LYR motif-containing protein 1-like protein (LYRM1) in Equus caballus

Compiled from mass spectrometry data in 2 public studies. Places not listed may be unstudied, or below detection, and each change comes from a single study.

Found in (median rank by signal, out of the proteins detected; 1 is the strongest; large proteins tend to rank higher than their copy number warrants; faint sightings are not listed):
* right ventricle	#2100 of 4600 (1 study)
* left ventricle	#1900 of 3600 (2 studies)
* right atrium	#2200 of 4800 (1 study)
* left atrium	#2000 of 3800 (2 studies, 1900 to 2100)